## EOG090X0O5J (EOG090X0O5J) in Daphnia magna

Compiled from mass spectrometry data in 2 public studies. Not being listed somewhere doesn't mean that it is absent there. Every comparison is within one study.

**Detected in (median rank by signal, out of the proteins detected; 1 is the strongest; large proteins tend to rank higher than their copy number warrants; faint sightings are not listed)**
• whole body	#1800 of 4400 (1 study)
• gut	#2300 of 5000 (1 study)
• whole organism	#1600 of 2300 (1 study)